Aedes aegypti 5565513, glycogenin glucosyltransferase

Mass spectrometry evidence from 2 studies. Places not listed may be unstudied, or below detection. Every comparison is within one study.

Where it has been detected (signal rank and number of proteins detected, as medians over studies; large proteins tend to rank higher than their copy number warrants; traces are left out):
- embryo (Aedes aegypti with Wolbachia pipientis) [rank 500 of 1000 (1 study)]
- larva [rank 510 of 860 (1 study)]
- testis (Aedes aegypti with Wolbachia pipientis) [rank 980 of 2400 (1 study)]